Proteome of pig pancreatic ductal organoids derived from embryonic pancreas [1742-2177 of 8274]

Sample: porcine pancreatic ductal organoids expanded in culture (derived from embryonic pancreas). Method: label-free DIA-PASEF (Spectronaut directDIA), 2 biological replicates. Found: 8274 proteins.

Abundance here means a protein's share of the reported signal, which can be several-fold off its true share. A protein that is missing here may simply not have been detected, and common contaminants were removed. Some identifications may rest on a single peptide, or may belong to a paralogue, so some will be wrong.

rank	symbol	name	abundance (ppm)
1742	PRKACB	cAMP-dependent protein kinase catalytic subunit beta	93
1743	EDF1	Endothelial differentiation related factor 1	93
1744	BIN1	Bridging integrator 1	93
1745	RAD23A	UV excision repair protein RAD23	93
1746	SORT1	Sortilin 1	93
1747	DDX18	ATP-dependent RNA helicase	93
1748	ALDH16A1	Aldehyde dehydrogenase 16 family member A1	93
1749	BPNT1	3'(2'),5'-bisphosphate nucleotidase 1	93
1750	MRPS23	Mitochondrial ribosomal protein S23	93
1751	NDUFA8	NADH dehydrogenase [ubiquinone] 1 alpha subcomplex subunit 8	92
1752	SLC2A3	Solute carrier family 2, facilitated glucose transporter member 3	92
1753	ANKRD17	Ankyrin repeat domain 17	92
1754	MCM6	DNA replication licensing factor MCM6	92
1755	ZC3H15	Zinc finger CCCH domain-containing protein 15	92
1756	PAICS	PurE domain-containing protein	92
1757	MTHFD2	methenyltetrahydrofolate cyclohydrolase	92
1758	ABCB8	Mitochondrial potassium channel ATP-binding subunit	92
1759	IRF6	Interferon regulatory factor 6	92
1760	UBE2E1	Ubiquitin conjugating enzyme E2 E1	92
1761	OGA	O-GlcNAcase	92
1762	ELMO3	Engulfment and cell motility 3	92
1763	RPA1	Replication protein A subunit	92
1764	VWA8	von Willebrand factor A domain containing 8	92
1765	PPT1	Palmitoyl-protein thioesterase 1	92
1766	XPOT	Exportin-T	92
1767	LLGL2	LLGL scribble cell polarity complex component 2	92
1768	EXOC4	Exocyst complex component Sec8	92
1769	GRHPR	Glyoxylate and hydroxypyruvate reductase	92
1770	PIR	Pirin	92
1771	INPP5F	Inositol polyphosphate-5-phosphatase F	91
1772	SH3BP1	SH3 domain binding protein 1	91
1773	GNAQ	Guanine nucleotide-binding protein G(q) subunit alpha	91
1774	APLP2	Amyloid beta like protein 2	91
1775	STOM	Stomatin	91
1776	GAK	Cyclin G associated kinase	91
1777	ABHD11	Protein ABHD11	91
1778	ARL8A	ADP ribosylation factor like GTPase 8A	91
1779	MAN1A1	Mannosyl-oligosaccharide 1,2-alpha-mannosidase IA	91
1780	MIX23	Protein MIX23	91
1781	PNN	Pinin	91
1782	PRKAR2B	Protein kinase cAMP-dependent type II regulatory subunit beta	91
1783	GMPPB	Mannose-1-phosphate guanylyltransferase catalytic subunit beta	90
1784	IFI35	Interferon induced protein 35	90
1785	UBXN4	UBX domain-containing protein 4	90
1786	ACY1	Aminoacylase-1	90
1787	DCTN1	Dynactin subunit 1	90
1788	GBE1	1,4-alpha-glucan branching enzyme	90
1789	LYPLA2	palmitoyl-protein hydrolase	90
1790	MTARC2	Mitochondrial amidoxime reducing component 2	90
1791	HSPA4L	Heat shock protein family A (Hsp70) member 4 like	90
1792	EFHD1	EF-hand domain family member D1	90
1793	WDR43	WD repeat domain 43	90
1794	RPE	Ribulose-phosphate 3-epimerase	89
1795	FAM83C	Family with sequence similarity 83 member C	89
1796	CMBL	Carboxymethylenebutenolidase homolog	89
1797	COPS8	COP9 signalosome complex subunit 8	89
1798	RAB3D	Ras-related protein Rab-3	89
1799	LRPAP1	Alpha-2-macroglobulin receptor-associated protein	89
1800	PLOD3	procollagen-lysine 5-dioxygenase	89
1801	LRBA	LPS-responsive vesicle trafficking, beach and anchor containing	89
1802	FARP1	FERM, ARHGEF and pleckstrin domain-containing protein 1	89
1803	COQ6	Ubiquinone biosynthesis monooxygenase COQ6, mitochondrial	89
1804	PBDC1	Polysaccharide biosynthesis domain containing 1	89
1805	RO60	Ro60, Y RNA binding protein	89
1806	HNRNPUL1	CEA cell adhesion molecule 1	89
1807	WARS1	Tryptophan--tRNA ligase, cytoplasmic	89
1808	CRAT	Carnitine O-acetyltransferase	89
1809	SNRPD1	Small nuclear ribonucleoprotein Sm D1	89
1810	SELENBP1	Methanethiol oxidase	89
1811	ACAP2	Arf-GAP with coiled-coil, ANK repeat and PH domain-containing protein	89
1812	NDUFS5	NADH dehydrogenase [ubiquinone] iron-sulfur protein 5	89
1813	UCHL3	Ubiquitin carboxyl-terminal hydrolase isozyme L3	88
1814	RMDN1	Regulator of microtubule dynamics protein 1	88
1815	VAMP8	Vesicle-associated membrane protein 8	88
1816	FAM111A	FAM111 trypsin like peptidase A	88
1817	DAP3	Small ribosomal subunit protein mS29	88
1818	S100A1	Protein S100-A1	88
1819	ALCAM	CD166 antigen	88
1820	RRP12	RRP12-like protein	88
1821	NECTIN2	Nectin cell adhesion molecule 2	88
1822	FUBP3	K Homology domain-containing protein	88
1823	UBTF	Upstream binding transcription factor	88
1824	NAGK	N-acetyl-D-glucosamine kinase	88
1825	NPLOC4	NPL4 homolog, ubiquitin recognition factor	87
1826	HEATR3	HEAT repeat containing 3	87
1827	CTSZ	cathepsin X	87
1828	MRTO4	Ribosome assembly factor mrt4	87
1829	SKIC2	Ski2 like RNA helicase	87
1830	RER1	Protein RER1	87
1831	AGK	Acylglycerol kinase, mitochondrial	87
1832	CRK	Adapter molecule crk	87
1833	NHLRC2	NHL repeat containing 2	87
1834	MRPL9	Large ribosomal subunit protein bL9m	87
1835	GALNT3	Polypeptide N-acetylgalactosaminyltransferase	87
1836	DHDH	Trans-1,2-dihydrobenzene-1,2-diol dehydrogenase	87
1837	PRKAA1	5'-AMP-activated protein kinase catalytic subunit alpha-1	87
1838	ILKAP	ILK associated serine/threonine phosphatase	87
1839	TOLLIP	Toll interacting protein	87
1840	PHYH	phytanoyl-CoA dioxygenase	87
1841	SCD	Stearoyl-CoA desaturase	87
1842	COPS3	COP9 signalosome complex subunit 3	87
1843	DDX19A	RNA helicase	86
1844	STAT3	Signal transducer and activator of transcription 3	86
1845	CBS	Cystathionine beta-synthase	86
1846	DHRS7B	Dehydrogenase/reductase SDR family member 7B	86
1847	HMOX2	heme oxygenase (biliverdin-producing)	86
1848	SEC23B	Protein transport protein SEC23	86
1849	IFITM2	IFITM2	86
1850	NUP107	Nuclear pore complex protein	86
1851	TUBB4A	Tubulin beta chain	86
1852	KLC4	Kinesin light chain	86
1853	PBXIP1	PBX homeobox interacting protein 1	86
1854	MYO1C	Myosin IC	86
1855	SLC44A2	Choline transporter-like protein 2	85
1856	LPP	LIM domain containing preferred translocation partner in lipoma	85
1857	UBA3	NEDD8-activating enzyme E1 catalytic subunit	85
1858	RAB25	Ras-related protein Rab-25	85
1859	PICALM	Phosphatidylinositol binding clathrin assembly protein	85
1860	GTPBP4	Nucleolar GTP-binding protein 1	85
1861	TMEM263	Transmembrane protein 263	85
1862	SRP72	Signal recognition particle subunit SRP72	85
1863	SLC25A25	Solute carrier family 25 member 25	85
1864	KYAT3	Kynurenine--oxoglutarate transaminase 3	85
1865	SART1	Spliceosome associated factor 1, recruiter of U4/U6.U5 tri-snRNP	85
1866	CBFB	Core-binding factor subunit beta	85
1867	ABHD14B	Putative protein-lysine deacylase ABHD14B	85
1868	MTX1	Metaxin-1	85
1869	NIPSNAP1	Nipsnap homolog 1	84
1870	BOP1	Ribosome biogenesis protein BOP1	84
1871	ITGAV	Integrin subunit alpha V	84
1872	PEX19	Peroxisomal biogenesis factor 19	84
1873	PTPN12	protein-tyrosine-phosphatase	84
1874	HDAC3	Histone deacetylase 3	84
1875	TFAP2A	Transcription factor AP-2-alpha	84
1876	RBX1	E3 ubiquitin-protein ligase RBX1	84
1877	HEATR1	HEAT repeat-containing protein 1	84
1878	EHHADH	Peroxisomal bifunctional enzyme	84
1879	PPP4R1	Protein phosphatase 4 regulatory subunit 1	84
1880	SDHD	Succinate dehydrogenase [ubiquinone] cytochrome b small subunit, mitochondrial	84
1881	PPP1R13L	Protein phosphatase 1 regulatory subunit 13 like	84
1882	PRPS1	ribose-phosphate diphosphokinase	84
1883	MT-CO1	Cytochrome c oxidase subunit 1	84
1884	ALDH3B1	Aldehyde dehydrogenase 3 family member B1	84
1885	FTSJ3	pre-rRNA processing protein FTSJ3	83
1886	SMARCA4	SWI/SNF related, matrix associated, actin dependent regulator of chromatin, subfamily a, member 4	83
1887	NUP133	Nucleoporin 133	83
1888	FAM3C	Protein FAM3C	83
1889	MAP2K3	mitogen-activated protein kinase kinase	83
1890	SLC35E1	Solute carrier family 35 member E1	83
1891	AP3M1	AP-3 complex subunit mu-1	83
1892	CYB5R1	Cytochrome b5 reductase 1	83
1893	ITPRID2	ITPR interacting domain containing 2	83
1894	DCUN1D1	DCN1-like protein	83
1895	PCYT2	ethanolamine-phosphate cytidylyltransferase	83
1896	COPS7A	COP9 signalosome subunit 7A	83
1897	PMM2	Phosphomannomutase	83
1898	U2SURP	U2 snRNP associated SURP domain containing	83
1899	DCTN3	Dynactin subunit 3	83
1900	AP1S1	AP complex subunit sigma	83
1901	ESRP1	Epithelial splicing regulatory protein 1	83
1902	LIN7C	Protein lin-7 homolog	83
1903	KRI1	Protein KRI1 homolog	83
1904	NAGA	Alpha-galactosidase	83
1905	KIF1B	Kinesin family member 1B	83
1906	MRPS9	Mitochondrial ribosomal protein S9	83
1907	PADI1	Protein-arginine deiminase	83
1908	PPP6C	Serine/threonine-protein phosphatase	83
1909	CLU	Clusterin	83
1910	CEBPZ	CCAAT enhancer binding protein zeta	82
1911	AAMDC	Adipogenesis associated Mth938 domain containing	82
1912	NDUFB9	NADH dehydrogenase [ubiquinone] 1 beta subcomplex subunit 9	82
1913	EMC2	ER membrane protein complex subunit 2	82
1914	CHMP3	Charged multivesicular body protein 3	82
1915	RECQL5	ATP-dependent DNA helicase	82
1916	SPAG9	Sperm associated antigen 9	82
1917	ECPAS	Ecm29 proteasome adaptor and scaffold	82
1918	STK39	non-specific serine/threonine protein kinase	82
1919	SCAMP1	Secretory carrier-associated membrane protein 1	82
1920	NUDCD2	NudC domain containing 2	82
1921	PRPF38A	Pre-mRNA-splicing factor 38A	82
1922	MAPK14	Mitogen-activated protein kinase 14	82
1923	RTCA	RNA 3'-terminal phosphate cyclase	82
1924	UBA5	Ubiquitin-like modifier-activating enzyme 5	81
1925	PRPF31	U4/U6 small nuclear ribonucleoprotein Prp31	81
1926	MON2	Protein MON2 homolog	81
1927	NT5C2	Cytosolic purine 5'-nucleotidase	81
1928	DOCK11	Dedicator of cytokinesis 11	81
1929	NDUFB8	NADH dehydrogenase [ubiquinone] 1 beta subcomplex subunit 8, mitochondrial	81
1930	THYN1	Thymocyte nuclear protein 1	81
1931	CSTF3	Suppressor of forked domain-containing protein	81
1932	SHTN1	Shootin-1	81
1933	NDUFB5	NADH dehydrogenase [ubiquinone] 1 beta subcomplex subunit 5, mitochondrial	81
1934	CCDC6	Coiled-coil domain containing 6	81
1935	USP39	ubiquitinyl hydrolase 1	81
1936	MCM4	DNA replication licensing factor MCM4	81
1937	NAT10	RNA cytidine acetyltransferase	81
1938	DDX27	RNA helicase	81
1939	TFRC	Transferrin receptor protein 1	80
1940	QKI	KH domain-containing RNA-binding protein QKI	80
1941	PRRC2C	Proline rich coiled-coil 2C	80
1942	TMEM87A	Transmembrane protein 87A	80
1943	TRIP10	Thyroid hormone receptor interactor 10	80
1944	WASF2	Wiskott-Aldrich syndrome protein family member	80
1945	WDR12	Ribosome biogenesis protein WDR12	80
1946	ZMPSTE24	CAAX prenyl protease	80
1947	MRPS26	Small ribosomal subunit protein mS26	80
1948	SEC24A	SEC24 homolog A, COPII coat complex component	80
1949	NCBP2	Nuclear cap-binding protein subunit 2	80
1950	CTH	Cystathionine gamma-lyase	80
1951	PARP3	Poly [ADP-ribose] polymerase	80
1952	ACADVL	Very long-chain specific acyl-CoA dehydrogenase, mitochondrial	80
1953	MICU2	Calcium uptake protein 2, mitochondrial	80
1954	ARF5	ADP ribosylation factor 5	79
1955	ATP13A1	Endoplasmic reticulum transmembrane helix translocase	79
1956	MAP2K1	Dual specificity mitogen-activated protein kinase kinase 1	79
1957	ZNF326	DBIRD complex subunit ZNF326	79
1958	PLCD1	Phosphoinositide phospholipase C	79
1959	TRIP12	E3 ubiquitin-protein ligase	79
1960	EXOC8	Exocyst complex component 8	79
1961	SURF4	Surfeit locus protein 4	79
1962	OSBP	Oxysterol-binding protein	79
1963	SNX9	Sorting nexin 9	79
1964	CFL2	Cofilin-2	79
1965	MRPS22	Mitochondrial ribosomal protein S22	79
1966	AGPAT2	1-acyl-sn-glycerol-3-phosphate acyltransferase	79
1967	ECD	Ecdysoneless cell cycle regulator	79
1968	UBXN1	UBX domain protein 1	79
1969	CTPS1	CTP synthase	79
1970	MAD2L1	Mitotic arrest deficient 2 like 1	79
1971	PLAA	Phospholipase A2 activating protein	78
1972	KRTCAP2	Keratinocyte-associated protein 2	78
1973	PDCL3	Phosducin-like protein 3	78
1974	PITRM1	Pitrilysin metalloproteinase 1	78
1975	PIN1	Peptidyl-prolyl cis-trans isomerase	78
1976	IRF2BPL	Interferon regulatory factor 2 binding protein like	78
1977	PPP3R1	Protein phosphatase 3 regulatory subunit B, alpha	78
1978	VRK1	non-specific serine/threonine protein kinase	78
1979	IL1RN	Interleukin-1 receptor antagonist protein	78
1980	AP3S1	Adaptor related protein complex 3 subunit sigma 1	78
1981	SCO1	Synthesis of cytochrome C oxidase 1	78
1982	EMC7	ER membrane protein complex subunit 7	78
1983	TXN2	Thioredoxin 2	78
1984	METAP2	Methionine aminopeptidase 2	78
1985	KPNA2	Importin subunit alpha	78
1986	TBRG4	FAST kinase domain-containing protein 4	78
1987	KRR1	KRR1 small subunit processome component	78
1988	ARHGAP18	Rho GTPase activating protein 18	78
1989	ESRP2	Epithelial splicing regulatory protein 2	78
1990	CRYAB	Alpha-crystallin B chain	77
1991	OXCT1	Succinyl-CoA:3-ketoacid coenzyme A transferase 1, mitochondrial	77
1992	ZC3HAV1	Zinc finger CCCH-type antiviral protein 1 isoform 1	77
1993	ARHGEF2	Rho guanine nucleotide exchange factor 2	77
1994	MRPL1	Large ribosomal subunit protein uL1m	77
1995	PPP2R5D	Serine/threonine-protein phosphatase 2A 56 kDa regulatory subunit	77
1996	CNOT1	CCR4-NOT transcription complex subunit 1	77
1997	MCEE	Methylmalonyl-CoA epimerase	77
1998	PGPEP1	Pyroglutamyl-peptidase I	77
1999	MYO1D	Unconventional myosin-Id	77
2000	RUFY1	RUN and FYVE domain containing 1	77
2001	FLOT2	Flotillin	77
2002	PPP6R3	Protein phosphatase 6 regulatory subunit 3	77
2003	PPIF	Peptidyl-prolyl cis-trans isomerase	77
2004	RPRD1B	Regulation of nuclear pre-mRNA domain-containing protein	77
2005	UCK2	Uridine-cytidine kinase	77
2006	PCCA	Propionyl-CoA carboxylase alpha chain, mitochondrial	77
2007	CALD1	Caldesmon 1	77
2008	CCDC124	Coiled-coil domain containing 124	77
2009	GRWD1	Glutamate-rich WD repeat-containing protein 1	77
2010	SEPHS1	Selenide, water dikinase 1	76
2011	CNIH4	Protein cornichon homolog 4	76
2012	SMC4	Structural maintenance of chromosomes protein	76
2013	AAAS	Aladin WD repeat nucleoporin	76
2014	CCDC25	Coiled-coil domain-containing protein 25	76
2015	EXOC7	Exocyst complex component 7	76
2016	GAPVD1	GTPase activating protein and VPS9 domains 1	76
2017	SACM1L	Phosphatidylinositol-3-phosphatase SAC1	76
2018	GSTZ1	maleylacetoacetate isomerase	76
2019	CRABP1	Cellular retinoic acid-binding protein 1	76
2020	AASDHPPT	L-aminoadipate-semialdehyde dehydrogenase-phosphopantetheinyl transferase	76
2021	STAT6	Signal transducer and activator of transcription	76
2022	TRMT1	tRNA (guanine(26)-N(2))-dimethyltransferase	76
2023	SF3B4	Splicing factor 3b subunit 4	76
2024	ALAD	Delta-aminolevulinic acid dehydratase	76
2025	SMU1	WD40 repeat-containing protein SMU1	76
2026	IRF2BP2	Interferon regulatory factor 2 binding protein 2	76
2027	NRL	Neural retina leucine zipper	76
2028	CEP85	Centrosomal protein 85	76
2029	UBE2D1	Ubiquitin conjugating enzyme E2 D1	76
2030	OSBPL9	Oxysterol-binding protein	75
2031	ADSL	Adenylosuccinate lyase	75
2032	PRRC1	Proline rich coiled-coil 1	75
2033	THY1	Thy-1 membrane glycoprotein	75
2034	USP47	Ubiquitin carboxyl-terminal hydrolase 47	75
2035	DOCK7	Dedicator of cytokinesis 7	75
2036	METAP1	Methionine aminopeptidase	75
2037	CREG1	Cellular repressor of E1A stimulated genes 1	75
2038	OGT	UDP-N-acetylglucosamine--peptide N-acetylglucosaminyltransferase 110 kDa subunit	75
2039	GGCX	Gamma-glutamyl carboxylase	75
2040	HNMT	Histamine N-methyltransferase	75
2041	PRPSAP2	Sodium/mannose cotransporter SLC5A10	75
2042	MSH2	DNA mismatch repair protein	75
2043	FAF2	FAS-associated factor 2	75
2044	RFC3	Replication factor C subunit 3	74
2045	SMPD2	sphingomyelin phosphodiesterase	74
2046	HERC4	HECT and RLD domain containing E3 ubiquitin protein ligase 4	74
2047	ZW10	Zw10 kinetochore protein	74
2048	HOXC4	Homeobox C4	74
2049	AGFG1	Arf-GAP domain and FG repeat-containing protein 1 isoform X1	74
2050	CCS	Copper chaperone for superoxide dismutase	74
2051	MTX2	Metaxin-2	74
2052	CD2BP2	CD2 cytoplasmic tail binding protein 2	74
2053	MAP7	Microtubule associated protein 7	74
2054	SEC62	Translocation protein SEC62	74
2055	PRPSAP1	Phosphoribosyl pyrophosphate synthetase associated protein 1	74
2056	RECQL	ATP-dependent DNA helicase	74
2057	POLR2C	DNA-directed RNA polymerase II subunit RPB3	74
2058	MST1R	Hepatocyte growth factor receptor	74
2059	CYP20A1	Cytochrome P450 family 20 subfamily A member 1	74
2060	PRKAR2A	cAMP-dependent protein kinase type II-alpha regulatory subunit	74
2061	PSIP1	PC4 and SFRS1-interacting protein	74
2062	KMT2A	Histone-lysine N-methyltransferase	74
2063	BLVRA	Biliverdin reductase A	74
2064	FTL	Ferritin light chain	74
2065	RBM10	RNA binding motif protein 10	74
2066	CLDN1	Claudin	73
2067	LZTFL1	Leucine zipper transcription factor-like protein 1	73
2068	SMAP2	Arf-GAP domain-containing protein	73
2069	ACOX1	Acyl-coenzyme A oxidase	73
2070	DNAJC11	DnaJ heat shock protein family (Hsp40) member C11	73
2071	RAB27B	small monomeric GTPase	73
2072	FAM83H	Family with sequence similarity 83 member H	73
2073	ITPA	Inosine triphosphate pyrophosphatase	73
2074	RANBP3	RAN binding protein 3	73
2075	POLR2A	DNA-directed RNA polymerase subunit	73
2076	SMC2	Structural maintenance of chromosomes protein	73
2077	MRI1	Methylthioribose-1-phosphate isomerase	73
2078	COX7A2L	Cytochrome c oxidase subunit 7A2 like	73
2079	MRPS25	Small ribosomal subunit protein mS25	73
2080	ANKRD22	Ankyrin repeat domain 22	73
2081	DPYSL4	Dihydropyrimidinase like 4	73
2082	ENOPH1	Enolase-phosphatase 1	73
2083	AGPS	Alkylglycerone-phosphate synthase	73
2084	BYSL	Bystin like	73
2085	CFDP1	Craniofacial development protein 1	73
2086	PSMF1	Proteasome inhibitor PI31 subunit	73
2087	SCAMP3	Secretory carrier-associated membrane protein	73
2088	APOOL	MICOS complex subunit	73
2089	MSH6	DNA mismatch repair protein	73
2090	DNPEP	Aspartyl aminopeptidase	73
2091	TBL1XR1	F-box-like/WD repeat-containing protein TBL1XR1 isoform 1	72
2092	PTGR1	Prostaglandin reductase 1	72
2093	MBOAT7	Lysophospholipid acyltransferase 7	72
2094	RAE1	mRNA export factor	72
2095	TMEM214	Transmembrane protein 214	72
2096	FAM98A	Family with sequence similarity 98 member A	72
2097	IAH1	1-alkyl-2-acetylglycerophosphocholine esterase	72
2098	CRBN	Protein cereblon	72
2099	ABCF2	ATP binding cassette subfamily F member 2	72
2100	CSK	Tyrosine-protein kinase	72
2101	STRN	Striatin	72
2102	SYNGR1	Synaptogyrin	72
2103	PPP1R12A	Protein phosphatase 1 regulatory subunit	72
2104	WDR82	WD repeat domain 82	72
2105	PLBD2	Phospholipase B-like	72
2106	PDK1	Protein-serine/threonine kinase	72
2107	SDCBP	PDZ domain-containing protein	72
2108	NOL6	Nucleolar protein 6	72
2109	RFC2	Replication factor C subunit 2	72
2110	MCM5	DNA replication licensing factor MCM5	72
2111	METTL26	Methyltransferase-like 26	72
2112	SCAMP2	Secretory carrier-associated membrane protein	72
2113	NUP214	Nuclear pore complex protein Nup214 isoform 2	72
2114	TNFAIP2	TNF alpha induced protein 2	71
2115	SH3GL1	Endophilin-A2	71
2116	BNIP1	BCL2 interacting protein 1	71
2117	BOLA2	BolA family member 2	71
2118	SRP14	Signal recognition particle 14 kDa protein	71
2119	YTHDF3	YTH domain-containing family protein	71
2120	SH3BGRL	SH3 domain-binding glutamic acid-rich-like protein 1	71
2121	MPC2	Mitochondrial pyruvate carrier	71
2122	CD276	CD276 molecule	71
2123	BRD4	Bromodomain containing 4	71
2124	TIMM8B	Mitochondrial import inner membrane translocase subunit	71
2125	MRPL11	Large ribosomal subunit protein uL11m	71
2126	ANK2	Uncharacterized protein	71
2127	EMG1	EMG1 N1-specific pseudouridine methyltransferase	71
2128	ATP2B4	Calcium-transporting ATPase	71
2129	BST2	Bone marrow stromal cell antigen 2	71
2130	ILVBL	2-hydroxyacyl-CoA lyase 2	71
2131	HDGFL2	Hepatoma-derived growth factor-related protein 2	71
2132	HABP2	Hyaluronan binding protein 2	71
2133	PDLIM7	PDZ and LIM domain protein 7	71
2134	NNT	proton-translocating NAD(P)(+) transhydrogenase	71
2135	TBL3	Transducin beta like 3	71
2136	NENF	Neudesin neurotrophic factor	70
2137	YME1L1	YME1 like 1 ATPase	70
2138	DERA	deoxyribose-phosphate aldolase	70
2139	CGN	Cingulin	70
2140	GCA	Grancalcin	70
2141	STK10	non-specific serine/threonine protein kinase	70
2142	NUDT9	Nudix hydrolase 9	70
2143	HEBP2	Heme binding protein 2	70
2144	GOLGB1	Golgin B1	70
2145	RPL7L1	Large ribosomal subunit protein uL30	70
2146	ELP3	Elongator complex protein 3	70
2147	FNBP1L	Formin-binding protein 1-like	70
2148	VPS4A	vesicle-fusing ATPase	70
2149	PRKAR1A	cAMP-dependent protein kinase type I-alpha regulatory subunit	70
2150	RPA2	Replication factor A protein 2	70
2151	NCAPH	Condensin complex subunit 2	70
2152	PGP	Phosphoglycolate phosphatase	70
2153	NUP153	Nucleoporin 153	70
2154	NFU1	NFU1 iron-sulfur cluster scaffold homolog, mitochondrial	70
2155	CUL3	Cullin 3	70
2156	MRPS28	28S ribosomal protein S28, mitochondrial	70
2157	CHORDC1	Cysteine and histidine-rich domain-containing protein 1	70
2158	SF3B5	Splicing factor 3B subunit 5	70
2159	PSEN1	Presenilin	70
2160	SRP9	Signal recognition particle 9 kDa protein	69
2161	HMBS	hydroxymethylbilane synthase	69
2162	CBX1	Chromobox 1	69
2163	TBC1D24	TBC1 domain family member 24	69
2164	PTK2B	non-specific protein-tyrosine kinase	69
2165	GIGYF2	GRB10 interacting GYF protein 2	69
2166	APPL2	Adaptor protein, phosphotyrosine interacting with PH domain and leucine zipper 2	69
2167	PPARD	Peroxisome proliferator-activated receptor delta	69
2168	SMARCC2	SWI/SNF related, matrix associated, actin dependent regulator of chromatin subfamily c member 2	69
2169	USP10	Ubiquitin carboxyl-terminal hydrolase	69
2170	SCAF4	SR-related CTD associated factor 4	69
2171	HSPA14	Heat shock 70 kDa protein 14	69
2172	HPCAL1	Hippocalcin-like protein 1	69
2173	SART3	Spliceosome associated factor 3, U4/U6 recycling protein	69
2174	CLIP1	CAP-Gly domain containing linker protein 1	69
2175	WNK1	Serine/threonine-protein kinase WNK1	69
2176	NCK2	Cytoplasmic protein	69
2177	TIMM9	Mitochondrial import inner membrane translocase subunit	69